APZ42_015301 (Uncharacterized protein) in Daphnia magna [A0A162PCM4]

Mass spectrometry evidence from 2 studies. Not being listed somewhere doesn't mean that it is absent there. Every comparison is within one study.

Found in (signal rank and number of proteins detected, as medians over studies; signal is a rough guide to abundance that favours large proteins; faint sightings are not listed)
• whole organism — no. 990 of 2300 (1 study)
• whole body — no. 1500 of 4400 (1 study)
• gut — no. 2200 of 5000 (1 study)